Title: CACYBP Calcyclin-binding protein, Felis catus

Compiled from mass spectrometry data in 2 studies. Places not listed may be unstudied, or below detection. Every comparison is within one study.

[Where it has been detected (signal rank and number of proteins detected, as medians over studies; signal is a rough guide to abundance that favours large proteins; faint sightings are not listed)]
- oocytes: rank 1300 of 3200 (1 study)
- renal cortex: rank 1400 of 2600 (1 study)
- renal medulla: rank 1600 of 2400 (1 study)